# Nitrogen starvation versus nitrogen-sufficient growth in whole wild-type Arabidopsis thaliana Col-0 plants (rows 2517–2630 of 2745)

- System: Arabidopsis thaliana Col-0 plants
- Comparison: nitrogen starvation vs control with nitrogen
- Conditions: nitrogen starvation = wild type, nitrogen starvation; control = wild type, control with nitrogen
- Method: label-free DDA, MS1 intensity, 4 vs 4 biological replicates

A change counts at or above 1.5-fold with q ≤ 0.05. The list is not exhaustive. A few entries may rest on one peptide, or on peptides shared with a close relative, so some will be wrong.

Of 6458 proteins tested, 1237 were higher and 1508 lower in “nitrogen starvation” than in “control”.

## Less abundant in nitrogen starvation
{"gene": "At3g03980", "accession": "Q9SQR4", "description": "NADPH-dependent aldehyde reductase-like protein, chloroplastic", "fold_change": "1.7×", "consistent_replicates": "4/4"}
{"gene": "atpA", "accession": "P56757", "description": "ATP synthase subunit alpha, chloroplastic", "fold_change": "1.7×", "consistent_replicates": "4/4"}
{"gene": "MYOB1", "accession": "F4HXQ7", "description": "Myosin-binding protein 1", "fold_change": "1.7×", "consistent_replicates": "4/4"}
{"gene": "AT1G15420.1", "accession": "AT1G15420.1", "description": "LANT-SPECIFIC COMPONENT OF THE PRE- rRNA PROCESSING COMPLEX1", "fold_change": "1.7×", "consistent_replicates": "4/4"}
{"gene": "SBP3", "accession": "Q9LK38", "description": "Selenium-binding protein 3", "fold_change": "1.7×", "consistent_replicates": "4/4"}
{"gene": "HDT3", "accession": "Q9LZR5", "description": "Histone deacetylase HDT3", "fold_change": "1.7×", "consistent_replicates": "4/4"}
{"gene": "AT3G59820.2", "accession": "AT3G59820.2", "description": "leucine zipper-EF-hand-containing transmembrane protein 1", "fold_change": "1.7×", "consistent_replicates": "4/4"}
{"gene": "TPS9", "accession": "Q9LRA7", "description": "Probable alpha,alpha-trehalose-phosphate synthase [UDP-forming] 9", "fold_change": "1.7×", "consistent_replicates": "4/4"}
{"gene": "GATA", "accession": "Q9LI77", "description": "Glutamyl-tRNA(Gln) amidotransferase subunit A, chloroplastic/mitochondrial", "fold_change": "1.7×", "consistent_replicates": "4/4"}
{"gene": "At4g35905", "accession": "AT4G35905", "description": "Protein preY, mitochondrial", "fold_change": "1.7×", "consistent_replicates": "4/4"}
{"gene": "At1g23280", "accession": "AT1G23280", "description": "Protein MAK16 homolog", "fold_change": "1.7×", "consistent_replicates": "4/4"}
{"gene": "BRN1", "accession": "Q8LFS6", "description": "RNA-binding protein BRN1", "fold_change": "1.7×", "consistent_replicates": "4/4"}
{"gene": "At1g15480", "accession": "Q9XI21", "description": "Pentatricopeptide repeat-containing protein At1g15480, mitochondrial", "fold_change": "1.7×", "consistent_replicates": "4/4"}
{"gene": "DRP1E", "accession": "Q9FNX5", "description": "Phragmoplastin DRP1E", "fold_change": "1.7×", "consistent_replicates": "4/4"}
{"gene": "ABCF3", "accession": "Q8H0V6", "description": "ABC transporter F family member 3", "fold_change": "1.7×", "consistent_replicates": "4/4"}
{"gene": "TYW1", "accession": "Q8RXN5", "description": "S-adenosyl-L-methionine-dependent tRNA 4-demethylwyosine synthase", "fold_change": "1.7×", "consistent_replicates": "4/4"}
{"gene": "At3g07230", "accession": "AT3G07230", "description": "Wound-induced basic protein", "fold_change": "1.7×", "consistent_replicates": "4/4"}
{"gene": "At5g27390", "accession": "AT5G27390", "description": "PsbP C-terminal domain-containing protein", "fold_change": "1.7×", "consistent_replicates": "4/4"}
{"gene": "At4g31570", "accession": "AT4G31570", "description": "Nucleoporin", "fold_change": "1.7×", "consistent_replicates": "4/4"}
{"gene": "TPR3", "accession": "Q84JM4", "description": "Topless-related protein 3", "fold_change": "1.7×", "consistent_replicates": "4/4"}
{"gene": "CLPC1", "accession": "Q9FI56", "description": "Chaperone protein ClpC1, chloroplastic", "fold_change": "1.7×", "consistent_replicates": "4/4"}
{"gene": "PRL1", "accession": "Q42384", "description": "Protein pleiotropic regulatory locus 1", "fold_change": "1.7×", "consistent_replicates": "4/4"}
{"gene": "At5g58330", "accession": "Q8H1E2", "description": "Malate dehydrogenase [NADP], chloroplastic", "fold_change": "1.7×", "consistent_replicates": "4/4"}
{"gene": "At4g39860", "accession": "AT4G39860", "description": "DUF4057 domain-containing protein", "fold_change": "1.7×", "consistent_replicates": "4/4"}
{"gene": "SCPL26", "accession": "Q9ZQQ0", "description": "Serine carboxypeptidase-like 26", "fold_change": "1.7×", "consistent_replicates": "4/4"}
{"gene": "CuAOzeta", "accession": "Q8L866", "description": "Amine oxidase [copper-containing] zeta, peroxisomal", "fold_change": "1.7×", "consistent_replicates": "4/4"}
{"gene": "CGR2", "accession": "Q9M2Y6", "description": "Probable pectin methylesterase CGR2", "fold_change": "1.7×", "consistent_replicates": "4/4"}
{"gene": "psbB", "accession": "P56777", "description": "Photosystem II CP47 reaction center protein", "fold_change": "1.7×", "consistent_replicates": "4/4"}
{"gene": "CKA1", "accession": "Q08467", "description": "Casein kinase II subunit alpha-1", "fold_change": "1.7×", "consistent_replicates": "4/4"}
{"gene": "AT5G23200.1", "accession": "AT5G23200.1", "description": "", "fold_change": "1.7×", "consistent_replicates": "4/4"}
{"gene": "AT1G27540.1", "accession": "AT1G27540.1", "description": "F-Box/DUF295 Brassiceae-specific 2", "fold_change": "1.7×", "consistent_replicates": "4/4"}
{"gene": "SKIP", "accession": "O80653", "description": "SNW/SKI-interacting protein", "fold_change": "1.7×", "consistent_replicates": "4/4"}
{"gene": "PUX2", "accession": "Q9ZU93", "description": "Plant UBX domain-containing protein 2", "fold_change": "1.7×", "consistent_replicates": "4/4"}
{"gene": "At3g53560", "accession": "AT3G53560", "description": "Uncharacterized protein", "fold_change": "1.7×", "consistent_replicates": "4/4"}
{"gene": "At1g01170", "accession": "AT1G01170", "description": "(thale cress) hypothetical protein", "fold_change": "1.7×", "consistent_replicates": "4/4"}
{"gene": "SBP2", "accession": "Q93WN0", "description": "Selenium-binding protein 2", "fold_change": "1.7×", "consistent_replicates": "4/4"}
{"gene": "At3g16530", "accession": "Q9LK72", "description": "Lectin-like protein At3g16530", "fold_change": "1.7×", "consistent_replicates": "4/4"}
{"gene": "KCS9", "accession": "Q9SIX1", "description": "3-ketoacyl-CoA synthase 9", "fold_change": "1.7×", "consistent_replicates": "4/4"}
{"gene": "CPN60A2", "accession": "Q56XV8", "description": "Chaperonin 60 subunit alpha 2, chloroplastic", "fold_change": "1.7×", "consistent_replicates": "4/4"}
{"gene": "ALDH3F1", "accession": "Q70E96", "description": "Aldehyde dehydrogenase family 3 member F1", "fold_change": "1.7×", "consistent_replicates": "4/4"}
{"gene": "SIA1", "accession": "Q8VZJ0", "description": "Sialyltransferase-like protein 1", "fold_change": "1.7×", "consistent_replicates": "4/4"}
{"gene": "FKBP65", "accession": "Q9FJL3", "description": "Peptidyl-prolyl cis-trans isomerase FKBP65", "fold_change": "1.7×", "consistent_replicates": "4/4"}
{"gene": "SR30", "accession": "Q9XFR5", "description": "Serine/arginine-rich splicing factor SR30", "fold_change": "1.7×", "consistent_replicates": "3/3"}
{"gene": "At1g77122", "accession": "AT1G77122", "description": "At1g77122", "fold_change": "1.7×", "consistent_replicates": "4/4"}
{"gene": "At5g01650", "accession": "AT5G01650", "description": "MIF/D-DT-like 2", "fold_change": "1.7×", "consistent_replicates": "4/4"}
{"gene": "GAPA1", "accession": "P25856", "description": "Glyceraldehyde-3-phosphate dehydrogenase GAPA1, chloroplastic", "fold_change": "1.7×", "consistent_replicates": "4/4"}
{"gene": "BSK6", "accession": "Q9M324", "description": "Serine/threonine-protein kinase BSK6", "fold_change": "1.7×", "consistent_replicates": "4/4"}
{"gene": "RPL30B", "accession": "Q8VZ19", "description": "Large ribosomal subunit protein eL30y", "fold_change": "1.7×", "consistent_replicates": "4/4"}
{"gene": "LHCB2.2", "accession": "Q9S7J7", "description": "Chlorophyll a-b binding protein 2.2, chloroplastic", "fold_change": "1.7×", "consistent_replicates": "4/4"}
{"gene": "At4g34150", "accession": "AT4G34150", "description": "At4g34150", "fold_change": "1.7×", "consistent_replicates": "4/4"}
{"gene": "SBTI1.1", "accession": "Q84WS0", "description": "Subtilisin-like protease SBT1.1", "fold_change": "1.7×", "consistent_replicates": "4/4"}
{"gene": "ALY2", "accession": "Q8L719", "description": "THO complex subunit 4B", "fold_change": "1.7×", "consistent_replicates": "4/4"}
{"gene": "UBA2B", "accession": "O80678", "description": "UBP1-associated protein 2B", "fold_change": "1.7×", "consistent_replicates": "4/4"}
{"gene": "At1g56580", "accession": "AT1G56580", "description": "SMALLER WITH VARIABLE BRANCHES", "fold_change": "1.7×", "consistent_replicates": "4/4"}
{"gene": "At4g32050", "accession": "AT4G32050", "description": "Neurochondrin family protein", "fold_change": "1.7×", "consistent_replicates": "4/4"}
{"gene": "At2g23120", "accession": "AT2G23120", "description": "Expressed protein", "fold_change": "1.7×", "consistent_replicates": "4/4"}
{"gene": "ASD1", "accession": "Q9SG80", "description": "Alpha-L-arabinofuranosidase 1", "fold_change": "1.7×", "consistent_replicates": "4/4"}
{"gene": "PSBP2", "accession": "O49344", "description": "Putative oxygen-evolving enhancer protein 2-2", "fold_change": "1.7×", "consistent_replicates": "4/4"}
{"gene": "AT2G18740.1", "accession": "AT2G18740.1", "description": "PORCUPINE, Sm protein E1", "fold_change": "1.7×", "consistent_replicates": "4/4"}
{"gene": "FTSZ2-2", "accession": "Q9LXJ0", "description": "Cell division protein FtsZ homolog 2-2, chloroplastic", "fold_change": "1.7×", "consistent_replicates": "4/4"}
{"gene": "AT1G74730.1", "accession": "AT1G74730.1", "description": "", "fold_change": "1.7×", "consistent_replicates": "3/3"}
{"gene": "OMR1", "accession": "Q9ZSS6", "description": "Threonine dehydratase biosynthetic, chloroplastic", "fold_change": "1.7×", "consistent_replicates": "4/4"}
{"gene": "PER37", "accession": "Q9LDN9", "description": "Peroxidase 37", "fold_change": "1.7×", "consistent_replicates": "4/4"}
{"gene": "RPI3", "accession": "Q9S726", "description": "Probable ribose-5-phosphate isomerase 3, chloroplastic", "fold_change": "1.7×", "consistent_replicates": "4/4"}
{"gene": "psbL", "accession": "P60129", "description": "Photosystem II reaction center protein L", "fold_change": "1.7×", "consistent_replicates": "4/4"}
{"gene": "LGALDH", "accession": "O81884", "description": "L-galactose dehydrogenase", "fold_change": "1.7×", "consistent_replicates": "4/4"}
{"gene": "PTAC16", "accession": "Q9STF2", "description": "Protein PLASTID TRANSCRIPTIONALLY ACTIVE 16, chloroplastic", "fold_change": "1.7×", "consistent_replicates": "4/4"}
{"gene": "MSR4", "accession": "P54150", "description": "Peptide methionine sulfoxide reductase A4, chloroplastic", "fold_change": "1.7×", "consistent_replicates": "4/4"}
{"gene": "GGR", "accession": "Q39108", "description": "Heterodimeric geranylgeranyl pyrophosphate synthase small subunit, chloroplastic", "fold_change": "1.7×", "consistent_replicates": "4/4"}
{"gene": "RIBF2", "accession": "Q8VZR0", "description": "FAD synthetase 2, chloroplastic", "fold_change": "1.7×", "consistent_replicates": "4/4"}
{"gene": "AT5G14030.1", "accession": "AT5G14030.1", "description": "", "fold_change": "1.7×", "consistent_replicates": "4/4"}
{"gene": "At5g65490", "accession": "Q9LSM5", "description": "Protein ecdysoneless homolog", "fold_change": "1.7×", "consistent_replicates": "4/4"}
{"gene": "At2g04410", "accession": "AT2G04410", "description": "RPM1-interacting protein 4 (RIN4) family protein", "fold_change": "1.7×", "consistent_replicates": "4/4"}
{"gene": "AL6", "accession": "Q8S8M9", "description": "PHD finger protein ALFIN-LIKE 6", "fold_change": "1.7×", "consistent_replicates": "4/4"}
{"gene": "ACP4", "accession": "Q9SW21", "description": "Acyl carrier protein 4, chloroplastic", "fold_change": "1.7×", "consistent_replicates": "4/4"}
{"gene": "At4g20330", "accession": "AT4G20330", "description": "Transcription initiation factor IIE subunit beta", "fold_change": "1.7×", "consistent_replicates": "3/3"}
{"gene": "At5g11330", "accession": "AT5G11330", "description": "FAD-binding domain-containing protein", "fold_change": "1.7×", "consistent_replicates": "4/4"}
{"gene": "At2g44710", "accession": "AT2G44710", "description": "RNA-binding (RRM/RBD/RNP motifs) family protein", "fold_change": "1.7×", "consistent_replicates": "4/4"}
{"gene": "At2g47640", "accession": "AT2G47640", "description": "Small nuclear ribonucleoprotein Sm D2", "fold_change": "1.7×", "consistent_replicates": "4/4"}
{"gene": "PEX11C", "accession": "Q9LQ73", "description": "Peroxisomal membrane protein 11C", "fold_change": "1.7×", "consistent_replicates": "4/4"}
{"gene": "CP31A", "accession": "Q04836", "description": "31 kDa ribonucleoprotein, chloroplastic", "fold_change": "1.7×", "consistent_replicates": "4/4"}
{"gene": "At4g02530", "accession": "O22773", "description": "Thylakoid lumenal 16.5 kDa protein, chloroplastic", "fold_change": "1.6×", "consistent_replicates": "4/4"}
{"gene": "PAP12", "accession": "Q38924", "description": "Fe(3+)-Zn(2+) purple acid phosphatase 12", "fold_change": "1.6×", "consistent_replicates": "4/4"}
{"gene": "KIWI", "accession": "O65154", "description": "RNA polymerase II transcriptional coactivator KIWI", "fold_change": "1.6×", "consistent_replicates": "4/4"}
{"gene": "At5g48900", "accession": "Q93WF1", "description": "Probable pectate lyase 20", "fold_change": "1.6×", "consistent_replicates": "4/4"}
{"gene": "SFH3", "accession": "Q93ZE9", "description": "Phosphatidylinositol/phosphatidylcholine transfer protein SFH3", "fold_change": "1.6×", "consistent_replicates": "4/4"}
{"gene": "psbE", "accession": "P56779", "description": "Cytochrome b559 subunit alpha", "fold_change": "1.6×", "consistent_replicates": "4/4"}
{"gene": "atpB", "accession": "P19366", "description": "ATP synthase subunit beta, chloroplastic", "fold_change": "1.6×", "consistent_replicates": "4/4"}
{"gene": "At3g04830", "accession": "AT3G04830", "description": "ER membrane protein complex subunit 2", "fold_change": "1.6×", "consistent_replicates": "4/4"}
{"gene": "AT1G36390.2", "accession": "AT1G36390.2", "description": "Chloroplast GrpE 2", "fold_change": "1.6×", "consistent_replicates": "4/4"}
{"gene": "At3g04650", "accession": "AT3G04650", "description": "AT3g04650/F7O18_13", "fold_change": "1.6×", "consistent_replicates": "4/4"}
{"gene": "At1g29470", "accession": "Q6NPR7", "description": "Probable methyltransferase PMT24", "fold_change": "1.6×", "consistent_replicates": "4/4"}
{"gene": "DRP1C", "accession": "Q8LF21", "description": "Phragmoplastin DRP1C", "fold_change": "1.6×", "consistent_replicates": "4/4"}
{"gene": "At5g21105", "accession": "AT5G21105", "description": "L-ascorbate oxidase", "fold_change": "1.6×", "consistent_replicates": "4/4"}
{"gene": "At5g48840", "accession": "Q9FKB3", "description": "Pantoate--beta-alanine ligase", "fold_change": "1.6×", "consistent_replicates": "4/4"}
{"gene": "At2g25830", "accession": "O82314", "description": "Probable transcriptional regulatory protein At2g25830", "fold_change": "1.6×", "consistent_replicates": "4/4"}
{"gene": "HOL1", "accession": "Q0WP12", "description": "Thiocyanate methyltransferase 1", "fold_change": "1.6×", "consistent_replicates": "4/4"}
{"gene": "At1g14650", "accession": "Q8RXF1", "description": "Probable splicing factor 3A subunit 1", "fold_change": "1.6×", "consistent_replicates": "4/4"}
{"gene": "FTIP3", "accession": "Q9M2R0", "description": "FT-interacting protein 3", "fold_change": "1.6×", "consistent_replicates": "4/4"}
{"gene": "At5g48480", "accession": "Q9LV66", "description": "Uncharacterized protein At5g48480", "fold_change": "1.6×", "consistent_replicates": "4/4"}
{"gene": "At1g29350", "accession": "AT1G29350", "description": "RNA polymerase II degradation factor-like protein (DUF1296)", "fold_change": "1.6×", "consistent_replicates": "4/4"}
{"gene": "SECE1", "accession": "O23342", "description": "Preprotein translocase subunit SECE1", "fold_change": "1.6×", "consistent_replicates": "4/4"}
{"gene": "OEP24B", "accession": "Q8H0Y1", "description": "Outer envelope pore protein 24B, chloroplastic", "fold_change": "1.6×", "consistent_replicates": "4/4"}
{"gene": "RGGB", "accession": "O23593", "description": "RGG repeats nuclear RNA binding protein B", "fold_change": "1.6×", "consistent_replicates": "4/4"}
{"gene": "REC1", "accession": "F4HS99", "description": "Protein REDUCED CHLOROPLAST COVERAGE 1", "fold_change": "1.6×", "consistent_replicates": "4/4"}
{"gene": "CSY2", "accession": "Q9LXS6", "description": "Citrate synthase 2, peroxisomal", "fold_change": "1.6×", "consistent_replicates": "4/4"}
{"gene": "At2g21385", "accession": "AT2G21385", "description": "unknown protein.", "fold_change": "1.6×", "consistent_replicates": "4/4"}
{"gene": "PEX14", "accession": "Q9FXT6", "description": "Peroxisomal membrane protein PEX14", "fold_change": "1.6×", "consistent_replicates": "4/4"}
{"gene": "TKL-1", "accession": "Q8RWV0", "description": "Transketolase-1, chloroplastic", "fold_change": "1.6×", "consistent_replicates": "4/4"}
{"gene": "CLASP", "accession": "Q8RWY6", "description": "CLIP-associated protein", "fold_change": "1.6×", "consistent_replicates": "4/4"}
{"gene": "EPSIN1", "accession": "Q8VY07", "description": "Clathrin interactor EPSIN 1", "fold_change": "1.6×", "consistent_replicates": "4/4"}
{"gene": "At5g38460", "accession": "Q9FF17", "description": "Probable dolichyl pyrophosphate Man9GlcNAc2 alpha-1,3-glucosyltransferase", "fold_change": "1.6×", "consistent_replicates": "4/4"}
{"gene": "P4H5", "accession": "Q24JN5", "description": "Prolyl 4-hydroxylase 5", "fold_change": "1.6×", "consistent_replicates": "4/4"}
{"gene": "At2g42230", "accession": "AT2G42230", "description": "TBCC domain-containing protein 1", "fold_change": "1.6×", "consistent_replicates": "3/3"}